# TOMM40, Mitochondrial import receptor subunit TOM40 homolog, Homo sapiens [O96008] (entries 1 to 260 of 1040)

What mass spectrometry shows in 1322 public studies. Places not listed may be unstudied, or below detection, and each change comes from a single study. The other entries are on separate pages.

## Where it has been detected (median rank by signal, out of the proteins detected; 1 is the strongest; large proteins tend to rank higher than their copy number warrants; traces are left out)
SCaBER cells  no. 180 of 5400 (1 study)
proximal tubular epithelial cells  no. 200 of 6400 (1 study)
KM12SM cells  no. 290 of 6700 (1 study)
BE(2)-C cells  no. 320 of 7400 (1 study)
bile duct  no. 260 of 4600 (1 study)
LPS141 cells  no. 310 of 6600 (1 study)
KM12C cells  no. 330 of 6800 (1 study)
MKN45 cells  no. 200 of 2400 (1 study)
D283 Med cells  no. 400 of 9600 (1 study)
Calu-3 cells  no. 360 of 7400 (2 studies, 300 to 420)
Hs 578T cells  no. 320 of 5800 (1 study)
RD cells  no. 380 of 7700 (2 studies, 330 to 430)
pluripotent stem cells  no. 370 of 5600 (1 study)
trophectoderm-like cells  no. 490 of 8600 (1 study)
OSU-CLL cells  no. 160 of 840 (1 study)
BT12 cells  no. 260 of 2400 (1 study)
NUGC-4 cells  no. 260 of 2300 (1 study)
Calu-3 cells (Homo sapiens with Severe acute respiratory syndrome coronavirus 2)  no. 470 of 7400 (4 studies, 440 to 1200)
Merkel cell carcinoma xenograft tumor (Homo sapiens with Mus musculus)  no. 580 of 11000 (1 study)
amniotic fluid cells  no. 300 of 2700 (1 study)
OV231 cells  no. 500 of 7200 (1 study)
PEO1 cells  no. 470 of 6300 (1 study)
Panc 10.05 cells  no. 450 of 5500 (1 study)
NCI-H660 cells  no. 590 of 9500 (1 study)
H1299 cells  no. 530 of 7300 (3 studies, 440 to 710)
craniopharyngioma  no. 460 of 5300 (1 study)
RH36 cells  no. 420 of 4300 (1 study)
Huh-7 Lunet cells  no. 340 of 2700 (1 study)
A549 cells (Homo sapiens with Human adenovirus C serotype 5)  no. 500 of 5600 (1 study)
Huh7 cells  no. 560 of 7000 (12 studies, middle half 360 to 1000)
H1688 cells  no. 320 of 2200 (1 study)
neural stem cells  no. 630 of 8400 (2 studies, 620 to 640)
Flp-In T-REx 293 cells  no. 630 of 8300 (1 study)
451Lu cells  no. 440 of 4000 (1 study)
BT-20 cells  no. 540 of 6000 (2 studies, 340 to 750)
T-REx-293 cells  no. 590 of 7100 (2 studies, 590 to 600)
tumor pericytes  no. 530 of 5600 (1 study)
SK-MEL-2 cells  no. 580 of 6600 (1 study)
acute myeloid leukemia cells  no. 470 of 4300 (1 study)
MFM223 and MDA-MB-231 cells  no. 610 of 6900 (1 study)
VM-Cub-1 cells  no. 360 of 2400 (1 study)
HFE145 cells  no. 360 of 2400 (1 study)
293T cells (Homo sapiens with Severe acute respiratory syndrome coronavirus 2)  no. 650 of 7600 (1 study)
myospheres  no. 370 of 2500 (1 study)
JHOC-5 cells  no. 630 of 6900 (2 studies, 430 to 820)
Huh7 cells (Homo sapiens with MERS coronavirus)  no. 640 of 6900 (1 study)
KURAMOCHI cells  no. 560 of 5100 (1 study)
HL-60 cells  no. 530 of 4600 (6 studies, 350 to 2700)
CuFi-5 cells  no. 480 of 3700 (1 study)
BLM cells  no. 700 of 7700 (1 study)
A2780 cells  no. 620 of 6100 (4 studies, 420 to 1300)
CD8+ T cell clones  no. 430 of 2800 (1 study)
iPSC-derived cardiomyocyte differentiation culture  no. 530 of 4400 (1 study)
SK-MEL-147 cells  no. 720 of 8000 (1 study)
OCI cells  no. 440 of 2900 (1 study)
iPSC-derived endothelial cells  no. 680 of 6700 (1 study)
C-28/I2 cells  no. 510 of 3800 (1 study)
KYSE-270 cells  no. 750 of 8300 (1 study)
A673 cells  no. 640 of 5900 (2 studies, 630 to 650)
gastric cancer cell lines  no. 730 of 7500 (1 study)
blastocyst  no. 640 of 5800 (1 study)
PSN1 cells  no. 800 of 8900 (1 study)
TEX cells  no. 700 of 6800 (1 study)
prostate tumor orthograft (Homo sapiens with Mus musculus)  no. 460 of 3000 (1 study)
SW480 cells  no. 690 of 6500 (9 studies, middle half 600 to 1100)
SW620 cells  no. 610 of 5000 (6 studies, 330 to 1300)
prostate cancer cells  no. 790 of 8400 (2 studies, 730 to 850)
MOLT-4 cells  no. 660 of 5600 (2 studies, 400 to 910)
HAP1 cells  no. 740 of 7000 (12 studies, middle half 400 to 1200)
C3A cells  no. 520 of 3400 (1 study)
AC16 cells  no. 710 of 6500 (2 studies, 420 to 1000)
jejunal enteroids  no. 730 of 6700 (1 study)
LS180 cells  no. 930 of 11000 (1 study)
iPSC-derived dopaminergic neurons  no. 830 of 8800 (1 study)
H460 cells  no. 620 of 4800 (2 studies, 330 to 910)
SW1463 cells  no. 850 of 8600 (1 study)
colon goblet cells  no. 750 of 6800 (1 study)
HMy2.C1R cells  no. 810 of 7700 (1 study)
MV4-11 cells  no. 740 of 6300 (6 studies, 440 to 970)
Huh7 cells (Homo sapiens with Dengue virus)  no. 400 of 1800 (1 study)
SW1990 cells  no. 780 of 7000 (1 study)
A375R cells  no. 700 of 5600 (1 study)
IGROV1 cells  no. 670 of 5200 (1 study)
HT-29 cells  no. 800 of 7100 (6 studies, 200 to 1200)
LGG275 astrocytoma cells  no. 690 of 5300 (1 study)
MKL-1 cells (Homo sapiens with Merkel cell polyomavirus)  no. 600 of 3900 (1 study)
bladder cancer cell lines  no. 670 of 4900 (1 study)
HEK293 Flp-In cells  no. 880 of 8400 (1 study)
iPSC-derived neurons  no. 790 of 6800 (6 studies, 440 to 1300)
QBI-293 cells  no. 800 of 7000 (1 study)
K562 cells  no. 740 of 5900 (23 studies, middle half 580 to 990)
dermal microvascular endothelial cells  no. 790 of 6700 (2 studies, 610 to 970)
EGI-1 cells  no. 740 of 5800 (1 study)
A549 cells (Homo sapiens with Influenza A virus)  no. 820 of 7100 (4 studies, 560 to 1200)
BEAS-2B cells  no. 700 of 5100 (2 studies, 540 to 860)
jejunal enterocytes  no. 770 of 6200 (1 study)
KBM-7 cells  no. 860 of 7500 (1 study)
glioblastoma primary cells  no. 560 of 3200 (1 study)
transplanted colon organoids  no. 680 of 4700 (1 study)
HEK293 cells  no. 740 of 5500 (51 studies, middle half 500 to 1100)
A549 cells  no. 780 of 6200 (31 studies, middle half 610 to 970)
NB1 cells  no. 910 of 8300 (2 studies, 750 to 1100)
KG-1a cells  no. 770 of 6000 (1 study)
A431 cells  no. 790 of 6200 (4 studies, 440 to 1300)
BT-474 cells  no. 890 of 7700 (2 studies, 710 to 1100)
SCC-25 cells  no. 580 of 3300 (1 study)
HepG2 cells  no. 800 of 6200 (19 studies, middle half 620 to 970)
EA.hy926 cells  no. 910 of 7900 (2 studies, 800 to 1000)
AMO-1 cells  no. 740 of 5300 (1 study)
WM239A cells  no. 870 of 7200 (1 study)
HepAD38 cells  no. 680 of 4400 (1 study)
293T cells  no. 750 of 5400 (2 studies, 620 to 890)
LS1034 cells  no. 920 of 7900 (1 study)
LN-229 cells  no. 560 of 2900 (1 study)
cultured breast cell line  no. 870 of 6900 (1 study)
NCI-H1975 cells  no. 770 of 5500 (2 studies, 760 to 790)
SF188 cells  no. 550 of 2800 (1 study)
WPMY-1 cells  no. 580 of 3100 (1 study)
DKFZ-BT66 cells  no. 800 of 5700 (1 study)
HSMM-C3 cells  no. 680 of 4100 (1 study)
MOLM-13 cells  no. 730 of 4800 (4 studies, 240 to 1100)
iPSC-derived podocytes  no. 610 of 3400 (1 study)
Huh7 cells (Homo sapiens with Poliovirus)  no. 450 of 1800 (1 study)
naive pluripotent stem cells  no. 700 of 4300 (1 study)
UM-UC-3 cells  no. 680 of 4100 (2 studies, 670 to 700)
low-grade serous ovarian cancer cells  no. 620 of 3400 (1 study)
U251 cells  no. 790 of 5400 (3 studies, 600 to 1000)
Huh7 cells (Homo sapiens with Zika virus)  no. 450 of 1800 (1 study)
microglia  no. 910 of 7200 (1 study)
SK-BR-3 cells  no. 800 of 5600 (3 studies, 340 to 2400)
2-cell embryo  no. 840 of 6100 (1 study)
SK-HEP-1 cells  no. 650 of 3600 (1 study)
Huh1 cells  no. 830 of 5900 (2 studies, 770 to 900)
A549-ACE2 cells (Homo sapiens with Severe acute respiratory syndrome coronavirus 2)  no. 820 of 5700 (3 studies, 690 to 860)
HBEC3-KT cells  no. 740 of 4600 (1 study)
AGS cells  no. 790 of 5300 (3 studies, 520 to 1900)
A549-ACE2 cells  no. 820 of 5700 (3 studies, 640 to 1000)
PLB-985 cells  no. 840 of 5900 (1 study)
KG-1 cells  no. 850 of 6000 (1 study)
UT-7 cells  no. 840 of 5900 (1 study)
Caco-2 cells  no. 740 of 4500 (7 studies, 560 to 4500)
N/TERT-1 keratinocytes  no. 910 of 6900 (1 study)
cerebral organoids  no. 860 of 6100 (6 studies, 610 to 1200)
diffuse intrinsic pontine glioma cells  no. 560 of 2600 (1 study)
MCF10A cells  no. 830 of 5600 (9 studies, middle half 730 to 950)
iPSC-derived cardiac cells  no. 920 of 6800 (1 study)
NCI-H929 cells  no. 1000 of 8500 (1 study)
NCI-H2030 cells  no. 840 of 5600 (2 studies, 550 to 1100)
SK-MEL-28 cells  no. 940 of 7000 (2 studies, 670 to 1200)
NCI-H292 cells  no. 870 of 6000 (1 study)
A375 cells  no. 870 of 5900 (14 studies, middle half 710 to 1000)
colon cancer cells  no. 890 of 6100 (1 study)
imBMEP-A cells  no. 680 of 3500 (1 study)
hepatocyte-like cells  no. 660 of 3300 (1 study)
HSC-6 cells  no. 660 of 3200 (1 study)
differentiated neural progenitor cells  no. 890 of 5900 (1 study)
HCT116 cells  no. 830 of 5100 (34 studies, middle half 690 to 1000)
ML-2 cells  no. 880 of 5800 (1 study)
A549-ACE2 cells (Homo sapiens with Severe acute respiratory syndrome-related coronavirus)  no. 880 of 5700 (1 study)
cultured cancer cells  no. 1100 of 8300 (1 study)
patient-derived tumoroids  no. 950 of 6600 (1 study)
EOL-1 cells  no. 890 of 5900 (1 study)
CHLA-266 cells  no. 610 of 2700 (1 study)
HEK293T cells  no. 850 of 5300 (45 studies, middle half 580 to 1600)
ACH-3P cells  no. 600 of 2600 (1 study)
MKN cells  no. 550 of 2200 (1 study)
pancreatic cancer cells  no. 930 of 6300 (3 studies, 400 to 3700)
Ewing sarcoma xenograft tumors (Homo sapiens with Mus musculus)  no. 880 of 5600 (1 study)
prefrontal cortex  no. 1100 of 8500 (1 study)
MIA PaCa-2 cells  no. 890 of 5600 (10 studies, middle half 540 to 1100)
WaGa cells (Homo sapiens with Merkel cell polyomavirus)  no. 760 of 4200 (1 study)
iPSC-derived cortical neurons  no. 880 of 5500 (2 studies, 340 to 1400)
induced pluripotent stem cells  no. 990 of 7000 (20 studies, middle half 740 to 1300)
embryonic stem cells  no. 1000 of 7100 (6 studies, 490 to 1900)
liver metastasis  no. 1000 of 7000 (1 study)
Hep3B2.1-7 cells  no. 970 of 6600 (1 study)
MCF7 cells  no. 780 of 4200 (33 studies, middle half 490 to 1000)
LS174T cells  no. 830 of 4700 (2 studies, 670 to 980)
DU145 cells  no. 950 of 6200 (2 studies, 810 to 1100)
NT2 cells  no. 940 of 6100 (2 studies, 900 to 990)
LNCaP cells  no. 930 of 6000 (7 studies, 610 to 1600)
U-87 MG cells  no. 1000 of 7400 (3 studies, 560 to 1200)
Caco-2 cells (Homo sapiens with Severe acute respiratory syndrome coronavirus 2)  no. 860 of 5100 (4 studies, 590 to 1100)
MelJuSo cells  no. 860 of 5000 (2 studies, 830 to 900)
MDA-MB-468 cells  no. 910 of 5600 (5 studies, 690 to 1100)
HFFF2 cells (Homo sapiens with Human betaherpesvirus 5)  no. 1000 of 6800 (1 study)
SU.86.86 cells  no. 1100 of 7900 (1 study)
VCaP cells  no. 970 of 6300 (2 studies, 920 to 1000)
Kasumi-1 cells  no. 880 of 5200 (2 studies, 840 to 930)
A549 cells (Homo sapiens with Influenza B virus)  no. 900 of 5300 (1 study)
vertebral bone marrow  no. 340 of 760 (1 study)
bronchial epithelial cells  no. 750 of 3700 (3 studies, 540 to 1300)
OVSAHO cells  no. 870 of 5000 (1 study)
iPSC-derived astrocytes  no. 1000 of 6800 (4 studies, 440 to 1600)
Ewing sarcoma cells  no. 1100 of 7300 (1 study)
THP-1 cells (Homo sapiens with Semliki Forest virus)  no. 880 of 4900 (1 study)
MDA-MB-435 cells  no. 560 of 2000 (1 study)
LM3 cells  no. 910 of 5300 (1 study)
GAMG cells  no. 1000 of 7000 (2 studies, 790 to 1300)
OECM-1 cells  no. 1000 of 6700 (1 study)
jejunal mucosa  no. 1000 of 6400 (1 study)
NALM-6 cells  no. 1100 of 8100 (1 study)
LUHMES cells  no. 860 of 4700 (2 studies, 680 to 1000)
osteosarcoma cells  no. 1100 of 7100 (1 study)
OCI-AML2 cells  no. 910 of 5200 (2 studies, 730 to 1100)
A549 cells (Homo sapiens with Simian adenovirus Y25 with Severe acute respiratory syndrome coronavirus 2)  no. 1000 of 6400 (1 study)
cytotrophoblast progenitor cells  no. 680 of 2900 (1 study)
DAOY cells  no. 970 of 5900 (2 studies, 700 to 1200)
OVCAR-3 cells  no. 1100 of 7300 (3 studies, 1000 to 1300)
NT2-D1 cells  no. 880 of 4800 (1 study)
Jurkat cells  no. 1000 of 6200 (17 studies, middle half 680 to 1200)
22Rv1 cells  no. 910 of 5100 (9 studies, middle half 660 to 1400)
cholangiocytes  no. 1100 of 7500 (1 study)
MCF7-TR cells  no. 720 of 3100 (1 study)
PNT1A cells  no. 930 of 5300 (1 study)
T24 cells  no. 970 of 5700 (3 studies, 860 to 1000)
urothelial tumor cells  no. 780 of 3700 (1 study)
colon organoids  no. 940 of 5400 (2 studies, 760 to 1100)
induced neurons  no. 990 of 5900 (5 studies, 640 to 2800)
endothelial colony forming cells  no. 1200 of 8300 (1 study)
ERα-CALUX cells  no. 890 of 4700 (1 study)
triple-negative breast cancer cells  no. 620 of 2300 (1 study)
HEL cells  no. 960 of 5500 (1 study)
RT-112 cells  no. 660 of 2600 (1 study)
1411H cells  no. 590 of 2100 (1 study)
143B cells  no. 870 of 4500 (1 study)
NCH82 cells  no. 660 of 2600 (1 study)
NUGC cells  no. 620 of 2200 (1 study)
skin tumor  no. 1100 of 6500 (1 study)
HT-1080 cells  no. 940 of 5000 (5 studies, 620 to 2300)
prostate cancer organoids  no. 1100 of 7100 (1 study)
CD4+ CAR-T cells  no. 950 of 5100 (1 study)
fibroblasts  no. 1000 of 5700 (6 studies, 510 to 2100)
epithelial cells  no. 710 of 2900 (1 study)
cancer-associated fibroblasts  no. 1100 of 6700 (2 studies, 650 to 1500)
monocyte-derived macrophages  no. 940 of 5000 (8 studies, middle half 810 to 1200)
THP-1 cells  no. 930 of 4800 (17 studies, middle half 610 to 1100)
UMRC-2 cells  no. 660 of 2400 (1 study)
Mono-Mac-6 cells  no. 1000 of 6000 (1 study)
H4 neuroglioma cells  no. 790 of 3500 (1 study)
neural progenitor cells  no. 1100 of 6500 (4 studies, 720 to 1400)
JJN-3 cells  no. 1200 of 8400 (1 study)
PeTa cells  no. 820 of 3700 (1 study)
MDA-MB-415 cells  no. 860 of 4000 (1 study)
hTERT-BJ-5ta fibroblasts  no. 660 of 2300 (1 study)
RKO cells  no. 990 of 5200 (9 studies, middle half 900 to 1200)
U937 cells  no. 1000 of 5400 (6 studies, 740 to 2000)
OMM2.3 cells  no. 790 of 3300 (1 study)
iPSC-derived cardiomyocytes  no. 930 of 4600 (8 studies, middle half 680 to 1000)
IMR-90 cells  no. 1200 of 7500 (1 study)
UPMD2 cells  no. 770 of 3200 (1 study)
keratinocytes  no. 880 of 4100 (6 studies, 780 to 1300)
lung microvascular endothelial cells  no. 940 of 4600 (1 study)
AML blasts  no. 1000 of 5800 (2 studies, 580 to 1500)
umbilical vein endothelial cells  no. 1000 of 5600 (4 studies, 900 to 4300)
DKFZ-BT40 cells  no. 1000 of 5600 (1 study)
skin organoid epidermis  no. 1200 of 7100 (1 study)
NCI-H1650 cells  no. 810 of 3300 (1 study)
NCI-H23 cells  no. 1000 of 5400 (2 studies, 610 to 1500)
SK-N-SH cells  no. 810 of 3300 (1 study)